**I79_016857, 40S ribosomal protein S4, Cricetulus griseus [G3I0H2]**

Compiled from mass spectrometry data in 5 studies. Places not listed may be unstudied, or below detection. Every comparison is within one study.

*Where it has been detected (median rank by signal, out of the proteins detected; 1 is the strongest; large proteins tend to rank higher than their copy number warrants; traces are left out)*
CHO-K1GS cells	rank 130 of 4700 (1 study)
CHO-K1 cells	rank 160 of 3700 (4 studies, 140 to 450)

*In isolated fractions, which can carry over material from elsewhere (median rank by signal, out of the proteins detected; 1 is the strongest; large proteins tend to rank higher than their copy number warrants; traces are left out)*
CHO cells, subcellular fractions pooled	rank 46 of 4600 (1 study)